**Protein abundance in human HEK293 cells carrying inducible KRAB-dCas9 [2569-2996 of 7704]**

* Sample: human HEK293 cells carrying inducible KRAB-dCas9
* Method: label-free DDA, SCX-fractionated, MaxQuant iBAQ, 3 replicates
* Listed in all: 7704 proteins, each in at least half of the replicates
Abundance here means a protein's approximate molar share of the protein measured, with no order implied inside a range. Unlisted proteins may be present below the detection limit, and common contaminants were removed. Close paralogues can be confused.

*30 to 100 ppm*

| Gene | Name |
| --- | --- |
| ABT1 | Activator of basal transcription 1 |
| ACAA1 | 3-ketoacyl-CoA thiolase, peroxisomal |
| ADNP | Activity-dependent neuroprotector homeobox protein |
| ADO | 2-aminoethanethiol dioxygenase |
| AK3 | GTP:AMP phosphotransferase AK3, mitochondrial |
| ALDH16A1 | Aldehyde dehydrogenase family 16 member A1 |
| AP1S1 | AP-1 complex subunit sigma-1A |
| APPL1 | DCC-interacting protein 13-alpha |
| ARL6IP4 | ADP-ribosylation factor-like protein 6-interacting protein 4 |
| ARMC1 | Armadillo repeat-containing protein 1 |
| ASH2L | Set1/Ash2 histone methyltransferase complex subunit ASH2 |
| ASPH | Aspartyl/asparaginyl beta-hydroxylase |
| ATP6AP2 | Renin receptor |
| BBC3 | Bcl-2-binding component 3, isoforms 1/2 |
| BCKDHA | 2-oxoisovalerate dehydrogenase subunit alpha, mitochondrial |
| BDH2 | Dehydrogenase/reductase SDR family member 6 |
| BIRC5 | Baculoviral IAP repeat-containing protein 5 |
| BPNT2 | Golgi-resident adenosine 3',5'-bisphosphate 3'-phosphatase |
| BRAT1 | Integrator complex assembly factor BRAT1 |
| BUD23 | 18S rRNA (guanine-N(7))-methyltransferase |
| C15orf40 | UPF0235 protein C15orf40 |
| C1orf52 | UPF0690 protein C1orf52 |
| C6orf120 | UPF0669 protein C6orf120 |
| CA8 | Carbonic anhydrase-related protein |
| CAMK1 | Calcium/calmodulin-dependent protein kinase type 1 |
| CASK | Peripheral plasma membrane protein CASK |
| CAT | Catalase |
| CCDC12 | Coiled-coil domain-containing protein 12 |
| CCDC137 | Coiled-coil domain-containing protein 137 |
| CCDC25 | Coiled-coil domain-containing protein 25 |
| CCNB1 | G2/mitotic-specific cyclin-B1 |
| CDC23 | Cell division cycle protein 23 homolog |
| CEPT1 | Choline/ethanolaminephosphotransferase 1 |
| CGN | Cingulin |
| CHAF1B | Chromatin assembly factor 1 subunit B |
| CHD1L | Chromodomain-helicase-DNA-binding protein 1-like |
| CHID1 | Chitinase domain-containing protein 1 |
| CHP1 | Calcineurin B homologous protein 1 |
| CLPB | Mitochondrial disaggregase |
| CNOT7 | CCR4-NOT transcription complex subunit 7 |
| CPT2 | Carnitine O-palmitoyltransferase 2, mitochondrial |
| CSNK1E | Casein kinase I isoform epsilon |
| CTBP1 | C-terminal-binding protein 1 |
| CUL4B | Cullin-4B |
| CUL5 | Cullin-5 |
| CWC15 | Spliceosome-associated protein CWC15 homolog |
| DCTD | Deoxycytidylate deaminase |
| DCTN6 | Dynactin subunit 6 |
| DDX24 | ATP-dependent RNA helicase DDX24 |
| DDX41 | Probable ATP-dependent RNA helicase DDX41 |
| DHCR24 | Delta(24)-sterol reductase |
| DHX37 | Probable ATP-dependent RNA helicase DHX37 |
| DHX38 | Pre-mRNA-splicing factor ATP-dependent RNA helicase PRP16 |
| DNAAF10 | Dynein axonemal assembly factor 10 |
| DNAJC25/GNG10 | DnaJ homolog subfamily C member 25 |
| DNASE2 | Deoxyribonuclease-2-alpha |
| DSC2 | Desmocollin-2 |
| EI24 | Etoposide-induced protein 2.4 homolog |
| EIF4E2 | Eukaryotic translation initiation factor 4E type 2 |
| ELMOD2 | ELMO domain-containing protein 2 |
| ELOVL1 | Very long chain fatty acid elongase 1 |
| ELP3 | Elongator complex protein 3 |
| EMC6 | ER membrane protein complex subunit 6 |
| EML4 | Echinoderm microtubule-associated protein-like 4 |
| EPB41L3 | Band 4.1-like protein 3 |
| EPS15L1 | Epidermal growth factor receptor substrate 15-like 1 |
| FADD | FAS-associated death domain protein |
| FAH | Fumarylacetoacetase |
| FAM120A | Constitutive coactivator of PPAR-gamma-like protein 1 |
| FANCD2 | Fanconi anemia group D2 protein |
| FDX1 | Adrenodoxin, mitochondrial |
| FECH | Ferrochelatase, mitochondrial |
| FLII | Protein flightless-1 homolog |
| FLOT2 | Flotillin-2 |
| FLYWCH2 | FLYWCH family member 2 |
| FNBP1L | Formin-binding protein 1-like |
| FUNDC2 | FUN14 domain-containing protein 2 |
| FXR2 | RNA-binding protein FXR2 |
| GALM | Galactose mutarotase |
| GFUS | GDP-L-fucose synthase |
| GINS1 | DNA replication complex GINS protein PSF1 |
| GLMN | Glomulin |
| GMPPA | Mannose-1-phosphate guanylyltransferase regulatory subunit alpha |
| GNA11 | Guanine nucleotide-binding protein subunit alpha-11 |
| GNL1 | Guanine nucleotide-binding protein-like 1 |
| GNL3L | Guanine nucleotide-binding protein-like 3-like protein |
| GPD1L | Glycerol-3-phosphate dehydrogenase 1-like protein |
| GPN3 | GPN-loop GTPase 3 |
| GSTK1 | Glutathione S-transferase kappa 1 |
| GSTM2 | Glutathione S-transferase Mu 2 |
| GTF3C1 | General transcription factor 3C polypeptide 1 |
| GTPBP10 | GTP-binding protein 10 |
| HACL1 | 2-hydroxyacyl-CoA lyase 1 |
| HCCS | Holocytochrome c-type synthase |
| HEXIM1 | Protein HEXIM1 |
| HINT2 | Adenosine 5'-monophosphoramidase HINT2 |
| HLA-A | HLA class I histocompatibility antigen, A alpha chain |
| HLTF | Helicase-like transcription factor |
| HTATSF1 | 17S U2 SnRNP complex component HTATSF1 |
| ILVBL | 2-hydroxyacyl-CoA lyase 2 |
| IRGQ | Immunity-related GTPase family Q protein |
| ISY1 | Pre-mRNA-splicing factor ISY1 homolog |
| KATNA1 | Katanin p60 ATPase-containing subunit A1 |
| KATNB1 | Katanin p80 WD40 repeat-containing subunit B1 |
| KNOP1 | Lysine-rich nucleolar protein 1 |
| L3HYPDH | Trans-3-hydroxy-L-proline dehydratase |
| LARP4 | La-related protein 4 |
| LARP4B | La-related protein 4B |
| LCLAT1 | Lysocardiolipin acyltransferase 1 |
| LCMT1 | Leucine carboxyl methyltransferase 1 |
| LIMS1 | LIM and senescent cell antigen-like-containing domain protein 1 |
| LMAN2L | VIP36-like protein |
| LRRC41 | Leucine-rich repeat-containing protein 41 |
| LRRC57 | Leucine-rich repeat-containing protein 57 |
| LZIC | Protein LZIC |
| MAIP1 | m-AAA protease-interacting protein 1, mitochondrial |
| MAP2K3 | Dual specificity mitogen-activated protein kinase kinase 3 |
| MED9 | Mediator of RNA polymerase II transcription subunit 9 |
| METTL13 | eEF1A lysine and N-terminal methyltransferase |
| MGME1 | Mitochondrial genome maintenance exonuclease 1 |
| MICOS13 | MICOS complex subunit MIC13 |
| MMTAG2 | Multiple myeloma tumor-associated protein 2 |
| MPG | DNA-3-methyladenine glycosylase |
| MRPL28 | Large ribosomal subunit protein bL28m |
| MRPL30 | Large ribosomal subunit protein uL30m |
| MRPL51 | Large ribosomal subunit protein mL51 |
| MRPS18A | Large ribosomal subunit protein mL66 |
| MRPS18B | Small ribosomal subunit protein mS40 |
| MTFP1 | Mitochondrial fission process protein 1 |
| MTMR6 | Phosphatidylinositol-3,5-bisphosphate 3-phosphatase MTMR6 |
| MYO1C | Unconventional myosin-Ic |
| NCK1 | SH2/SH3 adapter protein NCK1 |
| NDUFB11 | NADH dehydrogenase [ubiquinone] 1 beta subcomplex subunit 11, mitochondrial |
| NELFB | Negative elongation factor B |
| NFS1 | Cysteine desulfurase |
| NFU1 | NFU1 iron-sulfur cluster scaffold homolog, mitochondrial |
| NPLOC4 | Nuclear protein localization protein 4 homolog |
| NSMCE2 | E3 SUMO-protein ligase NSE2 |
| NSUN5 | 28S rRNA (cytosine-C(5))-methyltransferase |
| NUCKS1 | Nuclear ubiquitous casein and cyclin-dependent kinase substrate 1 |
| NUDCD3 | NudC domain-containing protein 3 |
| OGDH | 2-oxoglutarate dehydrogenase complex component E1 |
| PAAF1 | Proteasomal ATPase-associated factor 1 |
| PACSIN3 | Protein kinase C and casein kinase substrate in neurons protein 3 |
| PAF1 | RNA polymerase II-associated factor 1 homolog |
| PAPSS1 | Bifunctional 3'-phosphoadenosine 5'-phosphosulfate synthase 1 |
| PAPSS2 | Bifunctional 3'-phosphoadenosine 5'-phosphosulfate synthase 2 |
| PBX1 | Pre-B-cell leukemia transcription factor 1 |
| PCCB | Propionyl-CoA carboxylase beta chain, mitochondrial |
| PDRG1 | p53 and DNA damage-regulated protein 1 |
| PDS5B | Sister chromatid cohesion protein PDS5 homolog B |
| PEX19 | Peroxisomal biogenesis factor 19 |
| PMF1 | Polyamine-modulated factor 1 |
| POLR1A | DNA-directed RNA polymerase I subunit RPA1 |
| POLR1G | DNA-directed RNA polymerase I subunit RPA34 |
| PON2 | Serum paraoxonase/arylesterase 2 |
| POU2F1 | POU domain, class 2, transcription factor 1 |
| PPM1F | Protein phosphatase 1F |
| PPP2R5C | Serine/threonine-protein phosphatase 2A 56 kDa regulatory subunit gamma isoform |
| PPP3R1 | Calcineurin subunit B type 1 |
| PPP4R2 | Serine/threonine-protein phosphatase 4 regulatory subunit 2 |
| PPWD1 | Peptidylprolyl isomerase domain and WD repeat-containing protein 1 |
| PRC1 | Protein regulator of cytokinesis 1 |
| PRKRA | Interferon-inducible double-stranded RNA-dependent protein kinase activator A |
| QTRT2 | Queuine tRNA-ribosyltransferase accessory subunit 2 |
| RBM26 | RNA-binding protein 26 |
| RBM27 | RNA-binding protein 27 |
| RFC1 | Replication factor C subunit 1 |
| RHOT2 | Mitochondrial Rho GTPase 2 |
| RIF1 | Telomere-associated protein RIF1 |
| RLIG1 | RNA ligase 1 |
| RMND1 | Required for meiotic nuclear division protein 1 homolog |
| RNASET2 | Ribonuclease T2 |
| RNMT | mRNA cap guanine-N(7) methyltransferase |
| RPS6KA1 | Ribosomal protein S6 kinase alpha-1 |
| RRAGA/RRAGB | Ras-related GTP-binding protein A |
| RRAGC | Ras-related GTP-binding protein C |
| RSRC2 | Arginine/serine-rich coiled-coil protein 2 |
| SAAL1 | Protein SAAL1 |
| SARS2 | Serine--tRNA ligase, mitochondrial |
| SCAF4 | SR-related and CTD-associated factor 4 |
| SCARB1 | Scavenger receptor class B member 1 |
| SCPEP1 | Retinoid-inducible serine carboxypeptidase |
| SCYL1 | N-terminal kinase-like protein |
| SEC24A | Protein transport protein Sec24A |
| SEPTIN3 | Neuronal-specific septin-3 |
| SKIC3 | Superkiller complex protein 3 |
| SLAIN1 | SLAIN motif-containing protein 1 |
| SLC39A14 | Metal cation symporter ZIP14 |
| SLX9 | Ribosome biogenesis protein SLX9 homolog |
| SMAP1 | Stromal membrane-associated protein 1 |
| SMAP2 | Stromal membrane-associated protein 2 |
| SMARCC2 | SWI/SNF complex subunit SMARCC2 |
| SNAP29 | Synaptosomal-associated protein 29 |
| SNCA | Alpha-synuclein |
| SNX4 | Sorting nexin-4 |
| SPART | Spartin |
| STOM | Stomatin |
| STRN | Striatin |
| SYNJ2BP-COX16 | Cytochrome c oxidase assembly protein COX16 homolog, mitochondrial |
| TBC1D15 | TBC1 domain family member 15 |
| TBC1D4 | TBC1 domain family member 4 |
| TBCD | Tubulin-specific chaperone D |
| TCAF1 | TRPM8 channel-associated factor 1 |
| TFB1M | Dimethyladenosine transferase 1, mitochondrial |
| TIMM17B | Mitochondrial import inner membrane translocase subunit Tim17-B |
| TIMMDC1 | Complex I assembly factor TIMMDC1, mitochondrial |
| TMEM214 | Transmembrane protein 214 |
| TMEM65 | Transmembrane protein 65 |
| TMSB15C/TMSB15B/TMSB15A | Thymosin beta-15C |
| TPD52L1 | Tumor protein D53 |
| TRAPPC4 | Trafficking protein particle complex subunit 4 |
| TRIM33 | E3 ubiquitin-protein ligase TRIM33 |
| TRIP12 | E3 ubiquitin-protein ligase TRIP12 |
| TRIP6 | Thyroid receptor-interacting protein 6 |
| TRMT1L | tRNA (guanine(27)-N(2))-dimethyltransferase |
| TRMT6 | tRNA (adenine(58)-N(1))-methyltransferase non-catalytic subunit TRM6 |
| TSPAN6 | Tetraspanin-6 |
| TST | Thiosulfate sulfurtransferase |
| TSTD1 | Thiosulfate:glutathione sulfurtransferase |
| TUBGCP3 | Gamma-tubulin complex component 3 |
| UBALD1 | UBA-like domain-containing protein 1 |
| UBE2B | Ubiquitin-conjugating enzyme E2 B |
| UBE2E1 | Ubiquitin-conjugating enzyme E2 E1 |
| UBE2E2 | Ubiquitin-conjugating enzyme E2 E2 |
| UBXN4 | UBX domain-containing protein 4 |
| UFL1 | E3 UFM1-protein ligase 1 |
| USP15 | Ubiquitin carboxyl-terminal hydrolase 15 |
| UTP25 | U3 small nucleolar RNA-associated protein 25 homolog |
| VPS45 | Vacuolar protein sorting-associated protein 45 |
| VPS4A | Vacuolar protein sorting-associated protein 4A |
| VPS52 | Vacuolar protein sorting-associated protein 52 homolog |
| WARS2 | Tryptophan--tRNA ligase, mitochondrial |
| WRNIP1 | ATPase WRNIP1 |
| XRCC1 | DNA repair protein XRCC1 |
| YEATS4 | YEATS domain-containing protein 4 |
| YTHDC2 | 3'-5' RNA helicase YTHDC2 |
| ZFR | Zinc finger RNA-binding protein |
| ZNHIT6 | Box C/D snoRNA protein 1 |
| ZWINT | Outer kinetochore KNL1 complex subunit ZWINT |

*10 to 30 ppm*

| Gene | Description |
| --- | --- |
| ACP2 | Lysosomal acid phosphatase |
| ACSL4 | Long-chain-fatty-acid--CoA ligase 4 |
| AGTRAP | Type-1 angiotensin II receptor-associated protein |
| ALG1 | Chitobiosyldiphosphodolichol beta-mannosyltransferase |
| ANKRD49 | Ankyrin repeat domain-containing protein 49 |
| ANXA4 | Annexin A4 |
| APOBEC3C | DNA dC->dU-editing enzyme APOBEC-3C |
| AQR | RNA helicase aquarius |
| ARIH1 | E3 ubiquitin-protein ligase ARIH1 |
| ARPC1A | Actin-related protein 2/3 complex subunit 1A |
| ASAH1 | Acid ceramidase |
| ASCC1 | Activating signal cointegrator 1 complex subunit 1 |
| ASDURF | ASNSD1 upstream open reading frame protein |
| ATG5 | Autophagy protein 5 |
| ATG7 | Ubiquitin-like modifier-activating enzyme ATG7 |
| ATL2 | Atlastin-2 |
| ATP6V0A1 | V-type proton ATPase 116 kDa subunit a 1 |
| AUP1 | Lipid droplet-regulating VLDL assembly factor AUP1 |
| BAZ1A | Bromodomain adjacent to zinc finger domain protein 1A |
| BLOC1S1 | Biogenesis of lysosome-related organelles complex 1 subunit 1 |
| C5orf24 | UPF0461 protein C5orf24 |
| CDC16 | Cell division cycle protein 16 homolog |
| CDC45 | Cell division control protein 45 homolog |
| CDK5 | Cyclin-dependent kinase 5 |
| CDK8 | Cyclin-dependent kinase 8 |
| CDK9 | Cyclin-dependent kinase 9 |
| CDKN2C | Cyclin-dependent kinase 4 inhibitor C |
| CHAMP1 | Chromosome alignment-maintaining phosphoprotein 1 |
| CHEK1 | Serine/threonine-protein kinase Chk1 |
| CHRAC1 | Chromatin accessibility complex protein 1 |
| CHTF18 | Chromosome transmission fidelity protein 18 homolog |
| CIP2A | Protein CIP2A |
| CLASP1 | CLIP-associating protein 1 |
| CMAS | N-acylneuraminate cytidylyltransferase |
| CMTR1 | Cap-specific mRNA (nucleoside-2'-O-)-methyltransferase 1 |
| CNOT10 | CCR4-NOT transcription complex subunit 10 |
| CORO7 | Coronin-7 |
| COX19 | Cytochrome c oxidase assembly protein COX19 |
| CRABP1 | Cellular retinoic acid-binding protein 1 |
| CST3 | Cystatin-C |
| CTDP1 | RNA polymerase II subunit A C-terminal domain phosphatase |
| CTH | Cystathionine gamma-lyase |
| CTR9 | RNA polymerase-associated protein CTR9 homolog |
| CUSTOS | Protein CUSTOS |
| CUTC | Copper homeostasis protein cutC homolog |
| DCAF1 | DDB1- and CUL4-associated factor 1 |
| DCP1A | mRNA-decapping enzyme 1A |
| DDB2 | DNA damage-binding protein 2 |
| DHX16 | Pre-mRNA-splicing factor ATP-dependent RNA helicase DHX16 |
| DMAP1 | DNA methyltransferase 1-associated protein 1 |
| DNAJC10 | DnaJ homolog subfamily C member 10 |
| DNAJC3 | DnaJ homolog subfamily C member 3 |
| DNAJC5 | DnaJ homolog subfamily C member 5 |
| DNPEP | Aspartyl aminopeptidase |
| DOHH | Deoxyhypusine hydroxylase |
| EIF2D | Eukaryotic translation initiation factor 2D |
| EMC7 | Endoplasmic reticulum membrane protein complex subunit 7 |
| EPS15 | Epidermal growth factor receptor substrate 15 |
| ETNK1 | Ethanolamine kinase 1 |
| EXOC7 | Exocyst complex component 7 |
| FIP1L1 | Pre-mRNA 3'-end-processing factor FIP1 |
| FLAD1 | FAD synthase |
| FLOT1 | Flotillin-1 |
| FNTB | Protein farnesyltransferase subunit beta |
| FOXC1 | Forkhead box protein C1 |
| GABARAPL1 | Gamma-aminobutyric acid receptor-associated protein-like 1 |
| GATC | Glutamyl-tRNA(Gln) amidotransferase subunit C, mitochondrial |
| GBA1 | Lysosomal acid glucosylceramidase |
| GET4 | Golgi to ER traffic protein 4 homolog |
| GLG1 | Golgi apparatus protein 1 |
| GON7 | EKC/KEOPS complex subunit GON7 |
| GPATCH4 | G patch domain-containing protein 4 |
| GSK3A | Glycogen synthase kinase-3 alpha |
| GSTZ1 | Maleylacetoacetate isomerase |
| HDGFL3 | Hepatoma-derived growth factor-related protein 3 |
| HOXC4 | Homeobox protein Hox-C4 |
| HS2ST1 | Heparan sulfate 2-O-sulfotransferase 1 |
| IAH1 | Isoamyl acetate-hydrolyzing esterase 1 homolog |
| IBA57 | Iron-sulfur cluster assembly factor IBA57, mitochondrial |
| IFRD2 | Interferon-related developmental regulator 2 |
| IKBIP | Inhibitor of nuclear factor kappa-B kinase-interacting protein |
| INCENP | Inner centromere protein |
| ING5 | Inhibitor of growth protein 5 |
| INIP | SOSS complex subunit C |
| IQCB1 | IQ calmodulin-binding motif-containing protein 1 |
| ISG20L2 | Interferon-stimulated 20 kDa exonuclease-like 2 |
| JMJD6 | Bifunctional arginine demethylase and lysyl-hydroxylase JMJD6 |
| KAT7 | Histone acetyltransferase KAT7 |
| KDM3B | Lysine-specific demethylase 3B |
| LARP7 | La-related protein 7 |
| LLGL1 | Lethal(2) giant larvae protein homolog 1 |
| LRWD1 | Leucine-rich repeat and WD repeat-containing protein 1 |
| LSG1 | Large subunit GTPase 1 homolog |
| ME1 | NADP-dependent malic enzyme |
| MED4 | Mediator of RNA polymerase II transcription subunit 4 |
| MKI67 | Proliferation marker protein Ki-67 |
| MRM3 | rRNA methyltransferase 3, mitochondrial |
| MRPL42 | Large ribosomal subunit protein mL42 |
| MRPS11 | Small ribosomal subunit protein uS11m |
| MT-CO3 | Cytochrome c oxidase subunit 3 |
| MTCH1 | Mitochondrial carrier homolog 1 |
| MZT1 | Mitotic-spindle organizing protein 1 |
| NARS2 | Asparaginyl-tRNA synthetase |
| NCBP3 | Nuclear cap-binding protein subunit 3 |
| NOL6 | Nucleolar protein 6 |
| NOL8 | Nucleolar protein 8 |
| NOP9 | Nucleolar protein 9 |
| NRAS | GTPase NRas |
| NUDCD1 | NudC domain-containing protein 1 |
| NUP188 | Nucleoporin NUP188 |
| NUP88 | Nuclear pore complex protein Nup88 |
| OTULIN | Ubiquitin thioesterase otulin |
| PARVA | Alpha-parvin |
| PCYT1A | Choline-phosphate cytidylyltransferase A |
| PHAX | Phosphorylated adapter RNA export protein |
| PI4K2A | Phosphatidylinositol 4-kinase type 2-alpha |
| PIMREG | Protein PIMREG |
| PIP4K2C | Phosphatidylinositol 5-phosphate 4-kinase type-2 gamma |
| PLK1 | Serine/threonine-protein kinase PLK1 |
| PLOD3 | Multifunctional procollagen lysine hydroxylase and glycosyltransferase LH3 |
| POGZ | Pogo transposable element with ZNF domain |
| POLR3B | DNA-directed RNA polymerase III subunit RPC2 |
| POLR3D | DNA-directed RNA polymerase III subunit RPC4 |
| POLRMT | DNA-directed RNA polymerase, mitochondrial |
| POP1 | Ribonucleases P/MRP protein subunit POP1 |
| PPIL3 | Peptidyl-prolyl cis-trans isomerase-like 3 |
| PPM1B | Protein phosphatase 1B |
| PPP1R12A | Protein phosphatase 1 regulatory subunit 12A |
| PPP1R14B | Protein phosphatase 1 regulatory subunit 14B |
| PPP2R5E | Serine/threonine-protein phosphatase 2A 56 kDa regulatory subunit epsilon isoform |
| PREB | Guanine nucleotide-exchange factor SEC12 |
| PRKAA1 | 5'-AMP-activated protein kinase catalytic subunit alpha-1 |
| PYCR1 | Pyrroline-5-carboxylate reductase 1, mitochondrial |
| RAB13 | Ras-related protein Rab-13 |
| RAB5B | Ras-related protein Rab-5B |
| RBBP5 | Retinoblastoma-binding protein 5 |
| RDH14 | Retinol dehydrogenase 14 |
| REPS1 | RalBP1-associated Eps domain-containing protein 1 |
| RING1 | E3 ubiquitin-protein ligase RING1 |
| RNF34 | E3 ubiquitin-protein ligase RNF34 |
| ROCK2 | Rho-associated protein kinase 2 |
| RPP14 | Ribonuclease P protein subunit p14 |
| RPP40 | Ribonuclease P protein subunit p40 |
| RTF1 | RNA polymerase-associated protein RTF1 homolog |
| SH3BGRL2 | SH3 domain-binding glutamic acid-rich-like protein 2 |
| SIN3A | Paired amphipathic helix protein Sin3a |
| SINHCAF | SIN3-HDAC complex-associated factor |
| SKIC2 | Superkiller complex protein 2 |
| SLC25A17 | Peroxisomal membrane protein PMP34 |
| SLC30A7 | Zinc transporter 7 |
| SLC39A9 | Zinc transporter ZIP9 |
| SLC7A5 | Large neutral amino acids transporter small subunit 1 |
| SLTM | SAFB-like transcription modulator |
| SNRNP27 | U4/U6.U5 small nuclear ribonucleoprotein 27 kDa protein |
| SNTB2 | Beta-2-syntrophin |
| SP1 | Transcription factor Sp1 |
| SRRM1 | Serine/arginine repetitive matrix protein 1 |
| STX4 | Syntaxin-4 |
| TAMM41 | Phosphatidate cytidylyltransferase, mitochondrial |
| TBCC | Tubulin-specific chaperone C |
| TCF25 | Ribosome quality control complex subunit TCF25 |
| TFB2M | Dimethyladenosine transferase 2, mitochondrial |
| TM9SF4 | Transmembrane 9 superfamily member 4 |
| TMEM161A | Transmembrane protein 161A |
| TMEM209 | Transmembrane protein 209 |
| TMEM41B | Transmembrane protein 41B |
| TPM1 | Tropomyosin alpha-1 chain |
| TRAPPC1 | Trafficking protein particle complex subunit 1 |
| TRUB1 | Pseudouridylate synthase TRUB1 |
| TSEN34 | tRNA-splicing endonuclease subunit Sen34 |
| TTC27 | Tetratricopeptide repeat protein 27 |
| TTK | Dual specificity protein kinase TTK |
| TXNRD2 | Thioredoxin reductase 2, mitochondrial |
| UBE4B | Ubiquitin conjugation factor E4 B |
| UNG | Uracil-DNA glycosylase |
| UQCC1 | Ubiquinol-cytochrome c reductase complex assembly factor 1 |
| VAC14 | Protein VAC14 homolog |
| VAMP7 | Vesicle-associated membrane protein 7 |
| VPS36 | Vacuolar protein-sorting-associated protein 36 |
| WDFY1 | WD repeat and FYVE domain-containing protein 1 |
| WNK1 | Serine/threonine-protein kinase WNK1 |
| YOD1 | Ubiquitin thioesterase OTU1 |
| YPEL5 | Protein yippee-like 5 |
| YTHDC1 | YTH domain-containing family protein |
| ZC3H11A | Zinc finger CCCH domain-containing protein 11A |
| ZNF346 | Zinc finger protein 346 |
| ZNF512 | Zinc finger protein 512 |
| ZNF557 | Zinc finger protein 557 |